Whole proteome of cultured mouse dorsal root ganglion explants [1-313 of 7531]

Dorsal root ganglia from adult wild-type mice were cultured as explants for 48 hours in medium containing horse serum and nerve growth factor, with water added as vehicle. Whole explants were then lysed and digested for proteomics. The tissue contains sensory neuron cell bodies together with satellite glia, Schwann cells, fibroblasts and immune cells.

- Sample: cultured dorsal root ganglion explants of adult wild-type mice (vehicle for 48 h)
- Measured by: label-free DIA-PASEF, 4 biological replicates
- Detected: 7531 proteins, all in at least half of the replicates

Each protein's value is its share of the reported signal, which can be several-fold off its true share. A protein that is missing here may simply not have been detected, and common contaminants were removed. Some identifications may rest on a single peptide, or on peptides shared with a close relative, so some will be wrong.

| gene | protein | abundance (%) | seen in |
| --- | --- | --- | --- |
| H2ac21 | Histone H2A type 2-B | 0.89 | 4/4 |
| H4c1 | Histone H4 | 0.72 | 4/4 |
| H2bc21 | Histone H2B type 2-E | 0.71 | 4/4 |
| H3-3a | Histone H3.3 | 0.68 | 4/4 |
| Vim | Vimentin | 0.67 | 4/4 |
| Actb | Actin, cytoplasmic 1 | 0.64 | 4/4 |
| Eef1a1 | Elongation factor 1-alpha 1 | 0.58 | 4/4 |
| H2bc12 | Histone H2B type 1-K | 0.56 | 4/4 |
| Prx | Periaxin | 0.54 | 4/4 |
| Mpz | Myelin protein P0 | 0.53 | 4/4 |
| Mbp | Myelin basic protein | 0.51 | 4/4 |
| Tubb3 | Tubulin beta-3 chain | 0.5 | 4/4 |
| Nefl | Neurofilament light polypeptide | 0.5 | 4/4 |
| Atp5f1a | ATP synthase F(1) complex subunit alpha, mitochondrial | 0.44 | 4/4 |
| Anxa2 | Annexin A2 | 0.4 | 4/4 |
| Tuba1c | Tubulin alpha-1C chain | 0.4 | 4/4 |
| Gapdh | Glyceraldehyde-3-phosphate dehydrogenase | 0.39 | 4/4 |
| Trap1 | Heat shock protein 75 kDa, mitochondrial | 0.38 | 4/4 |
| Pkm | Pyruvate kinase PKM | 0.37 | 4/4 |
| Tubb5 | Tubulin beta-5 chain | 0.37 | 4/4 |
| Hspa8 | Heat shock cognate 71 kDa protein | 0.37 | 4/4 |
| Mdh2 | Malate dehydrogenase, mitochondrial | 0.37 | 4/4 |
| Eno1 | Alpha-enolase | 0.36 | 4/4 |
| Slc25a4 | ADP/ATP translocase 1 | 0.36 | 4/4 |
| Anxa5 | Annexin A5 | 0.35 | 4/4 |
| Tubb2a | Tubulin beta-2A chain | 0.35 | 4/4 |
| Hsp90aa1 | Heat shock protein HSP 90-alpha | 0.35 | 4/4 |
| Hsp90ab1 | Heat shock protein HSP 90-beta | 0.34 | 4/4 |
| Aldoa | Fructose-bisphosphate aldolase A | 0.33 | 4/4 |
| Ywhaz | 14-3-3 protein zeta/delta | 0.33 | 4/4 |
| Ppia | Peptidyl-prolyl cis-trans isomerase A | 0.33 | 4/4 |
| Slc25a3 | Solute carrier family 25 member 3 | 0.32 | 4/4 |
| Atp5f1b | ATP synthase F(1) complex catalytic subunit beta, mitochondrial | 0.3 | 4/4 |
| Hspa5 | Endoplasmic reticulum chaperone BiP | 0.29 | 4/4 |
| Epdr1 | Mammalian ependymin-related protein 1 | 0.28 | 4/4 |
| Uchl1 | Ubiquitin carboxyl-terminal hydrolase isozyme L1 | 0.28 | 4/4 |
| Pdia3 | Protein disulfide-isomerase A3 | 0.27 | 4/4 |
| Ldha | L-lactate dehydrogenase A chain | 0.26 | 4/4 |
| Txn | Thioredoxin | 0.26 | 4/4 |
| Dpysl2 | Dihydropyrimidinase-related protein 2 | 0.26 | 4/4 |
| Ywhag | 14-3-3 protein gamma | 0.25 | 4/4 |
| Sncg | Gamma-synuclein | 0.25 | 4/4 |
| Psmd3 | 26S proteasome non-ATPase regulatory subunit 3 | 0.25 | 4/4 |
| Dcn | Decorin | 0.25 | 4/4 |
| Prph | Peripherin | 0.25 | 4/4 |
| Nefh | Neurofilament heavy polypeptide | 0.24 | 4/4 |
| Cd9 | CD9 antigen | 0.24 | 4/4 |
| Pgk1 | Phosphoglycerate kinase 1 | 0.23 | 4/4 |
| Nefm | Neurofilament medium polypeptide | 0.22 | 4/4 |
| Tubb4b | Tubulin beta-4B chain | 0.22 | 4/4 |
| Mtco2 | Cytochrome c oxidase subunit 2 | 0.22 | 4/4 |
| Got2 | Aspartate aminotransferase, mitochondrial | 0.22 | 4/4 |
| Hspa2 | Heat shock-related 70 kDa protein 2 | 0.22 | 4/4 |
| H1-0 | Histone H1.0 | 0.22 | 4/4 |
| Rps25 | Small ribosomal subunit protein eS25 | 0.22 | 4/4 |
| Slc25a5 | ADP/ATP translocase 2 | 0.22 | 4/4 |
| Atp1b1 | Sodium/potassium-transporting ATPase subunit beta-1 | 0.21 | 4/4 |
| Tnnc2 | Troponin C, skeletal muscle | 0.21 | 4/4 |
| Atp1a1 | Sodium/potassium-transporting ATPase subunit alpha-1 | 0.21 | 4/4 |
| Ldhb | L-lactate dehydrogenase B chain | 0.2 | 4/4 |
| Tmc7 | Transmembrane channel-like protein 7 | 0.2 | 4/4 |
| H1-2 | Histone H1.2 | 0.2 | 4/4 |
| Cs | Citrate synthase, mitochondrial | 0.2 | 4/4 |
| Ckb | Creatine kinase B-type | 0.2 | 4/4 |
| Tubb6 | Tubulin beta-6 chain | 0.2 | 4/4 |
| Map1b | Microtubule-associated protein 1B | 0.2 | 4/4 |
| Ctsd | Cathepsin D | 0.19 | 4/4 |
| Eef1a2 | Elongation factor 1-alpha 2 | 0.19 | 4/4 |
| Col6a1 | Collagen alpha-1(VI) chain | 0.19 | 4/4 |
| Col6a2 | Collagen alpha-2(VI) chain | 0.19 | 4/4 |
| Mdh1 | Malate dehydrogenase, cytoplasmic | 0.19 | 4/4 |
| Prdx1 | Peroxiredoxin-1 | 0.18 | 4/4 |
| Tubb4a | Tubulin beta-4A chain | 0.18 | 4/4 |
| Calr | Calreticulin | 0.18 | 4/4 |
| Tpi1 | Triosephosphate isomerase | 0.18 | 4/4 |
| Actbl2 | Beta-actin-like protein 2 | 0.18 | 4/4 |
| Tkt | Transketolase | 0.18 | 4/4 |
| S100a6 | Protein S100-A6 | 0.18 | 4/4 |
| Hnrnpa2b1 | Heterogeneous nuclear ribonucleoproteins A2/B1 | 0.18 | 4/4 |
| Col1a2 | Collagen alpha-2(I) chain | 0.18 | 4/4 |
| Arhgdia | Rho GDP-dissociation inhibitor 1 | 0.17 | 4/4 |
| Rps20 | Small ribosomal subunit protein uS10 | 0.17 | 4/4 |
| Fabp7 | Fatty acid-binding protein, brain | 0.17 | 4/4 |
| Calm1 | Calmodulin-1 | 0.17 | 4/4 |
| Rps3a | Small ribosomal subunit protein eS1 | 0.17 | 4/4 |
| Dlat | Dihydrolipoyllysine-residue acetyltransferase component of pyruvate dehydrogenase complex, mitochondrial | 0.17 | 4/4 |
| Col28a1 | Collagen alpha-1(XXVIII) chain | 0.16 | 4/4 |
| Glud1 | Glutamate dehydrogenase 1, mitochondrial | 0.16 | 4/4 |
| Arf2 | ADP-ribosylation factor 2 | 0.16 | 4/4 |
| Col1a1 | Collagen alpha-1(I) chain | 0.16 | 4/4 |
| Cnp | 2',3'-cyclic-nucleotide 3'-phosphodiesterase | 0.16 | 4/4 |
| Pdha1 | Pyruvate dehydrogenase E1 component subunit alpha, somatic form, mitochondrial | 0.16 | 4/4 |
| Tbcb | Tubulin-folding cofactor B | 0.16 | 4/4 |
| Vcp | Transitional endoplasmic reticulum ATPase | 0.16 | 4/4 |
| Canx | Calnexin | 0.16 | 4/4 |
| Lum | Lumican | 0.16 | 4/4 |
| Pdhb | Pyruvate dehydrogenase E1 component subunit beta, mitochondrial | 0.15 | 4/4 |
| Rpl31 | Large ribosomal subunit protein eL31 | 0.15 | 4/4 |
| Atp5mg | ATP synthase F(0) complex subunit g, mitochondrial | 0.15 | 4/4 |
| Aco2 | Aconitate hydratase, mitochondrial | 0.15 | 4/4 |
| Ywhah | 14-3-3 protein eta | 0.15 | 4/4 |
| Rps3 | Small ribosomal subunit protein uS3 | 0.15 | 4/4 |
| Nid1 | Nidogen-1 | 0.15 | 4/4 |
| Vdac1 | Non-selective voltage-gated ion channel VDAC1 | 0.15 | 4/4 |
| Rplp2 | Large ribosomal subunit protein P2 | 0.14 | 4/4 |
| Pebp1 | Phosphatidylethanolamine-binding protein 1 | 0.14 | 4/4 |
| Uqcrc2 | Cytochrome b-c1 complex subunit 2, mitochondrial | 0.14 | 4/4 |
| Pura | Transcriptional activator protein Pur-alpha | 0.14 | 4/4 |
| Anxa6 | Annexin A6 | 0.14 | 4/4 |
| Pgam1 | Phosphoglycerate mutase 1 | 0.14 | 4/4 |
| Sod1 | Superoxide dismutase [Cu-Zn] | 0.14 | 4/4 |
| Rpl23a | Large ribosomal subunit protein uL23 | 0.14 | 4/4 |
| Lamc1 | Laminin subunit gamma-1 | 0.14 | 4/4 |
| Rpl23 | Large ribosomal subunit protein uL14 | 0.14 | 4/4 |
| Lamb2 | Laminin subunit beta-2 | 0.14 | 4/4 |
| Rps14 | Small ribosomal subunit protein uS11 | 0.14 | 4/4 |
| Hsp90b1 | Endoplasmin | 0.14 | 4/4 |
| Cyb5r3 | NADH-cytochrome b5 reductase 3 | 0.13 | 4/4 |
| Capg | Macrophage-capping protein | 0.13 | 4/4 |
| Hspd1 | 60 kDa heat shock protein, mitochondrial | 0.13 | 4/4 |
| Rab15 | Ras-related protein Rab-15 | 0.13 | 4/4 |
| Rac1 | Ras-related C3 botulinum toxin substrate 1 | 0.13 | 4/4 |
| Tuba4a | Tubulin alpha-4A chain | 0.13 | 4/4 |
| Eef1g | Elongation factor 1-gamma | 0.13 | 4/4 |
| Myl6 | Myosin light polypeptide 6 | 0.13 | 4/4 |
| Ehd4 | EH domain-containing protein 4 | 0.12 | 4/4 |
| Cox4i1 | Cytochrome c oxidase subunit 4 isoform 1, mitochondrial | 0.12 | 4/4 |
| Prelp | Prolargin | 0.12 | 4/4 |
| Vdac2 | Non-selective voltage-gated ion channel VDAC2 | 0.12 | 4/4 |
| Eef2 | Elongation factor 2 | 0.12 | 4/4 |
| Reep5 | Receptor expression-enhancing protein 5 | 0.12 | 4/4 |
| Rps2 | Small ribosomal subunit protein uS5 | 0.12 | 4/4 |
| Ywhae | 14-3-3 protein epsilon | 0.12 | 4/4 |
| Eef1b | Elongation factor 1-beta | 0.12 | 4/4 |
| Rpl27 | Large ribosomal subunit protein eL27 | 0.12 | 4/4 |
| Lmna | Prelamin-A/C | 0.12 | 4/4 |
| Atp5f1d | ATP synthase F(1) complex subunit delta, mitochondrial | 0.12 | 4/4 |
| Dpysl3 | Dihydropyrimidinase-related protein 3 | 0.12 | 4/4 |
| Cryab | Alpha-crystallin B chain | 0.11 | 4/4 |
| Sh3d21 | SH3 domain-containing protein 21 | 0.11 | 4/4 |
| Rps8 | Small ribosomal subunit protein eS8 | 0.11 | 4/4 |
| Atp5pb | ATP synthase peripheral stalk subunit b, mitochondrial | 0.11 | 4/4 |
| Hspb1 | Heat shock protein beta-1 | 0.11 | 4/4 |
| Rtn3 | Reticulon-3 | 0.11 | 4/4 |
| H2ax | Histone H2AX | 0.11 | 4/4 |
| Septin2 | Septin-2 | 0.11 | 4/4 |
| Rpl22 | Large ribosomal subunit protein eL22 | 0.11 | 4/4 |
| Dld | Dihydrolipoyl dehydrogenase, mitochondrial | 0.11 | 4/4 |
| Cltc | Clathrin heavy chain 1 | 0.11 | 4/4 |
| Rpl13 | Large ribosomal subunit protein eL13 | 0.11 | 4/4 |
| Tgfbi | Transforming growth factor-beta-induced protein ig-h3 | 0.11 | 4/4 |
| Acaa2 | 3-ketoacyl-CoA thiolase, mitochondrial | 0.11 | 4/4 |
| Rps13 | Small ribosomal subunit protein uS15 | 0.11 | 4/4 |
| Lgals1 | Galectin-1 | 0.11 | 4/4 |
| Rtn4 | Reticulon-4 | 0.1 | 4/4 |
| Gpi | Glucose-6-phosphate isomerase | 0.1 | 4/4 |
| Ran | GTP-binding nuclear protein Ran | 0.1 | 4/4 |
| Rps18 | Small ribosomal subunit protein uS13 | 0.1 | 4/4 |
| Hspa9 | Stress-70 protein, mitochondrial | 0.099 | 4/4 |
| Rpsa | Small ribosomal subunit protein uS2 | 0.099 | 4/4 |
| Hint1 | Adenosine 5'-monophosphoramidase HINT1 | 0.099 | 4/4 |
| Prdx2 | Peroxiredoxin-2 | 0.098 | 4/4 |
| Epb41l2 | Band 4.1-like protein 2 | 0.098 | 4/4 |
| H1-4 | Histone H1.4 | 0.097 | 4/4 |
| Ywhab | 14-3-3 protein beta/alpha | 0.097 | 4/4 |
| Rps26 | Small ribosomal subunit protein eS26 | 0.097 | 4/4 |
| Rps4x | Small ribosomal subunit protein eS4 | 0.097 | 4/4 |
| Rplp0 | Large ribosomal subunit protein uL10 | 0.096 | 4/4 |
| Uqcrc1 | Cytochrome b-c1 complex subunit 1, mitochondrial | 0.096 | 4/4 |
| Ppib | Peptidyl-prolyl cis-trans isomerase B | 0.096 | 4/4 |
| Rpl27a | Large ribosomal subunit protein uL15 | 0.095 | 4/4 |
| Rpl10a | Large ribosomal subunit protein uL1 | 0.095 | 4/4 |
| P4hb | Protein disulfide-isomerase | 0.095 | 4/4 |
| Gdi1 | Rab GDP dissociation inhibitor alpha | 0.094 | 4/4 |
| Lama2 | Laminin subunit alpha-2 | 0.094 | 4/4 |
| Rpl26 | Large ribosomal subunit protein uL24 | 0.094 | 4/4 |
| Ahcy | Adenosylhomocysteinase | 0.094 | 4/4 |
| Msn | Moesin | 0.093 | 4/4 |
| Idh3a | Isocitrate dehydrogenase [NAD] subunit alpha, mitochondrial | 0.093 | 4/4 |
| Clic1 | Chloride intracellular channel protein 1 | 0.092 | 4/4 |
| Hnrnpa3 | Heterogeneous nuclear ribonucleoprotein A3 | 0.092 | 4/4 |
| Vwa5a | von Willebrand factor A domain-containing protein 5A | 0.091 | 4/4 |
| Ctsb | Cathepsin B | 0.091 | 4/4 |
| Slc25a1 | Tricarboxylate transport protein, mitochondrial | 0.091 | 4/4 |
| Hmgcs2 | Hydroxymethylglutaryl-CoA synthase, mitochondrial | 0.091 | 4/4 |
| Vat1 | Synaptic vesicle membrane protein VAT-1 homolog | 0.09 | 4/4 |
| Tubb2b | Tubulin beta-2B chain | 0.09 | 4/4 |
| Agpat4 | 1-acyl-sn-glycerol-3-phosphate acyltransferase delta | 0.089 | 4/4 |
| Rpl5 | Large ribosomal subunit protein uL18 | 0.089 | 4/4 |
| Plec | Plectin | 0.089 | 4/4 |
| Map3k19 | Mitogen-activated protein kinase kinase kinase 19 | 0.089 | 4/4 |
| Pfn1 | Profilin-1 | 0.088 | 4/4 |
| Rps9 | Small ribosomal subunit protein uS4 | 0.088 | 4/4 |
| Tppp3 | Tubulin polymerization-promoting protein family member 3 | 0.088 | 4/4 |
| Rack1 | Small ribosomal subunit protein RACK1 | 0.088 | 4/4 |
| Rps19 | Small ribosomal subunit protein eS19 | 0.087 | 4/4 |
| Cfl1 | Cofilin-1 | 0.087 | 4/4 |
| Dlst | Dihydrolipoyllysine-residue succinyltransferase component of 2-oxoglutarate dehydrogenase complex, mitochondrial | 0.087 | 4/4 |
| Prdx4 | Peroxiredoxin-4 | 0.086 | 4/4 |
| Rps11 | Small ribosomal subunit protein uS17 | 0.086 | 4/4 |
| Hspe1 | 10 kDa heat shock protein, mitochondrial | 0.085 | 4/4 |
| Ywhaq | 14-3-3 protein theta | 0.085 | 4/4 |
| Acat1 | Acetyl-CoA acetyltransferase, mitochondrial | 0.085 | 4/4 |
| Acadl | Long-chain specific acyl-CoA dehydrogenase, mitochondrial | 0.084 | 4/4 |
| Hspg2 | Basement membrane-specific heparan sulfate proteoglycan core protein | 0.084 | 4/4 |
| Hnrnpk | Heterogeneous nuclear ribonucleoprotein K | 0.083 | 4/4 |
| Dbi | Acyl-CoA-binding protein | 0.083 | 4/4 |
| Rpl35 | Large ribosomal subunit protein uL29 | 0.082 | 4/4 |
| Ckmt1 | Creatine kinase U-type, mitochondrial | 0.082 | 4/4 |
| Hadhb | Trifunctional enzyme subunit beta, mitochondrial | 0.082 | 4/4 |
| Npm1 | Nucleophosmin | 0.081 | 4/4 |
| Tbc1d9 | TBC1 domain family member 9 | 0.081 | 4/4 |
| Immt | MICOS complex subunit Mic60 | 0.081 | 4/4 |
| Hk1 | Hexokinase-1 | 0.081 | 4/4 |
| Fkbp2 | Peptidyl-prolyl cis-trans isomerase FKBP2 | 0.081 | 4/4 |
| Atp5mf | ATP synthase F(0) complex subunit f, mitochondrial | 0.081 | 4/4 |
| Uba1 | Ubiquitin-like modifier-activating enzyme 1 | 0.081 | 4/4 |
| Ftl1 | Ferritin light chain 1 | 0.08 | 4/4 |
| Camk2a | Calcium/calmodulin-dependent protein kinase type II subunit alpha | 0.08 | 4/4 |
| Rpl6 | Large ribosomal subunit protein eL6 | 0.079 | 4/4 |
| Rps16 | Small ribosomal subunit protein uS9 | 0.079 | 4/4 |
| Bcam | Basal cell adhesion molecule | 0.079 | 4/4 |
| Rpl14 | Large ribosomal subunit protein eL14 | 0.079 | 4/4 |
| Gcc2 | GRIP and coiled-coil domain-containing protein 2 | 0.078 | 4/4 |
| Rap1a | Ras-related protein Rap-1A | 0.078 | 4/4 |
| Atp5f1c | ATP synthase F(1) complex subunit gamma, mitochondrial | 0.078 | 4/4 |
| Cct4 | T-complex protein 1 subunit delta | 0.078 | 4/4 |
| Thy1 | Thy-1 membrane glycoprotein | 0.078 | 4/4 |
| Taldo1 | Transaldolase | 0.077 | 4/4 |
| Ogdh | 2-oxoglutarate dehydrogenase complex component E1 | 0.076 | 4/4 |
| Rps6 | Small ribosomal subunit protein eS6 | 0.076 | 4/4 |
| Rpl35a | Large ribosomal subunit protein eL33 | 0.075 | 4/4 |
| Aldh2 | Aldehyde dehydrogenase, mitochondrial | 0.075 | 4/4 |
| Psap | Prosaposin | 0.075 | 4/4 |
| Pdia6 | Protein disulfide-isomerase A6 | 0.074 | 4/4 |
| Gsn | Gelsolin | 0.074 | 4/4 |
| Rpl7a | Large ribosomal subunit protein eL8 | 0.073 | 4/4 |
| Rab1A |  | 0.073 | 4/4 |
| Rps7 | Small ribosomal subunit protein eS7 | 0.073 | 4/4 |
| Hnrnpa1 | Heterogeneous nuclear ribonucleoprotein A1 | 0.073 | 4/4 |
| Ppp2r1a | Serine/threonine-protein phosphatase 2A 65 kDa regulatory subunit A alpha isoform | 0.072 | 4/4 |
| Rpl8 | Large ribosomal subunit protein uL2 | 0.072 | 4/4 |
| Rps15a | Small ribosomal subunit protein uS8 | 0.072 | 4/4 |
| Cycs | Cytochrome c, somatic | 0.072 | 4/4 |
| Serpinb6 | Serpin B6 | 0.072 | 4/4 |
| Rpl7 | Large ribosomal subunit protein uL30 | 0.072 | 4/4 |
| Atp5pd | ATP synthase peripheral stalk subunit d, mitochondrial | 0.072 | 4/4 |
| Rtn1 | Reticulon-1 | 0.071 | 4/4 |
| Ndrg1 | Protein NDRG1 | 0.071 | 4/4 |
| Hmgb1 | High mobility group protein B1 | 0.071 | 4/4 |
| Gosr2 | Golgi SNAP receptor complex member 2 | 0.071 | 4/4 |
| Atp6v0c | V-type proton ATPase 16 kDa proteolipid subunit c | 0.071 | 4/4 |
| Etfa | Electron transfer flavoprotein subunit alpha, mitochondrial | 0.071 | 4/4 |
| Atp5if1 | ATPase inhibitor, mitochondrial | 0.071 | 4/4 |
| Ncl | Nucleolin | 0.071 | 4/4 |
| Uqcrfs1 | Cytochrome b-c1 complex subunit Rieske, mitochondrial | 0.07 | 4/4 |
| Pygb | Glycogen phosphorylase, brain form | 0.07 | 4/4 |
| Ndufs1 | NADH-ubiquinone oxidoreductase 75 kDa subunit, mitochondrial | 0.07 | 4/4 |
| Tmed9 | Transmembrane emp24 domain-containing protein 9 | 0.069 | 4/4 |
| Rpl11 | Large ribosomal subunit protein uL5 | 0.069 | 4/4 |
| Oat | Ornithine aminotransferase, mitochondrial | 0.069 | 4/4 |
| Hadha | Trifunctional enzyme subunit alpha, mitochondrial | 0.069 | 4/4 |
| Dclk1 | Serine/threonine-protein kinase DCLK1 | 0.069 | 4/4 |
| Oxct1 | Succinyl-CoA:3-ketoacid coenzyme A transferase 1, mitochondrial | 0.069 | 4/4 |
| Rpl4 | Large ribosomal subunit protein uL4 | 0.069 | 4/4 |
| Tufm | Elongation factor Tu, mitochondrial | 0.069 | 4/4 |
| Myh7b | Myosin-7B | 0.068 | 3/4 |
| Mrps27 | Small ribosomal subunit protein mS27 | 0.068 | 4/4 |
| Rps24 | Small ribosomal subunit protein eS24 | 0.067 | 4/4 |
| Fh | Fumarate hydratase, mitochondrial | 0.067 | 4/4 |
| Actr1a | Alpha-centractin | 0.067 | 4/4 |
| Rpl9 | Large ribosomal subunit protein uL6 | 0.067 | 4/4 |
| Prdx6 | Peroxiredoxin-6 | 0.067 | 4/4 |
| Rps5 | Small ribosomal subunit protein uS7 | 0.067 | 4/4 |
| Hnrnph1 | Heterogeneous nuclear ribonucleoprotein H | 0.067 | 4/4 |
| Cct8 | T-complex protein 1 subunit theta | 0.067 | 4/4 |
| Rpl18a | Large ribosomal subunit protein eL20 | 0.067 | 4/4 |
| Hnrnpu | Heterogeneous nuclear ribonucleoprotein U | 0.067 | 4/4 |
| Hsd17b11 | Estradiol 17-beta-dehydrogenase 11 | 0.066 | 4/4 |
| Got1 | Aspartate aminotransferase, cytoplasmic | 0.066 | 4/4 |
| Gnai2 | Guanine nucleotide-binding protein G(i) subunit alpha-2 | 0.066 | 4/4 |
| Map4 | Microtubule-associated protein 4 | 0.066 | 4/4 |
| Vdac3 | Non-selective voltage-gated ion channel VDAC3 | 0.066 | 4/4 |
| Mlec | Malectin | 0.066 | 4/4 |
| Dync1h1 | Cytoplasmic dynein 1 heavy chain 1 | 0.066 | 4/4 |
| Slc3a2 | Amino acid transporter heavy chain SLC3A2 | 0.065 | 4/4 |
| Ndufs3 | NADH dehydrogenase [ubiquinone] iron-sulfur protein 3, mitochondrial | 0.065 | 4/4 |
| Serpinh1 | Serpin H1 | 0.065 | 4/4 |
| Rab7a | Ras-related protein Rab-7a | 0.065 | 4/4 |
| Bcas1 | Breast carcinoma-amplified sequence 1 homolog | 0.065 | 4/4 |
| Tmed10 | Transmembrane emp24 domain-containing protein 10 | 0.064 | 4/4 |
| Dhrs1 | Dehydrogenase/reductase SDR family member 1 | 0.064 | 4/4 |
| Rpl19 | Large ribosomal subunit protein eL19 | 0.064 | 4/4 |
| Stip1 | Stress-induced-phosphoprotein 1 | 0.064 | 4/4 |
| Pdia4 | Protein disulfide-isomerase A4 | 0.064 | 4/4 |
| Fth1 | Ferritin heavy chain | 0.064 | 4/4 |
| Gatd3a |  | 0.064 | 4/4 |
| Gls | Glutaminase kidney isoform, mitochondrial | 0.063 | 4/4 |
| Atp6v1a | V-type proton ATPase catalytic subunit A | 0.063 | 4/4 |
| Sptbn1 | Spectrin beta chain, non-erythrocytic 1 | 0.063 | 4/4 |
| Vcl | Vinculin | 0.063 | 4/4 |
| Atp5po | ATP synthase peripheral stalk subunit OSCP, mitochondrial | 0.063 | 4/4 |
| Rpl30 | Large ribosomal subunit protein eL30 | 0.063 | 4/4 |
| Tpt1 | Translationally-controlled tumor protein | 0.063 | 4/4 |
| Eef1d | Elongation factor 1-delta | 0.062 | 4/4 |
| Rpl17 | Large ribosomal subunit protein uL22 | 0.062 | 4/4 |
| Pfn2 | Profilin-2 | 0.062 | 4/4 |
| Bgn | Biglycan | 0.062 | 4/4 |
| Acot7 | Cytosolic acyl coenzyme A thioester hydrolase | 0.061 | 4/4 |
| Atp1a2 | Sodium/potassium-transporting ATPase subunit alpha-2 | 0.061 | 4/4 |
| Nipsnap1 | Protein NipSnap homolog 1 | 0.061 | 4/4 |
| Rpl28 | Large ribosomal subunit protein eL28 | 0.061 | 4/4 |
| Acly | ATP-citrate synthase | 0.06 | 4/4 |

Myelin proteins such as periaxin, myelin protein P0 and myelin basic protein rank near the top, reflecting the Schwann cells of the attached nerve roots. Neurofilaments, peripherin, gamma-synuclein and beta-III tubulin reflect the sensory neurons. Decorin points to connective tissue.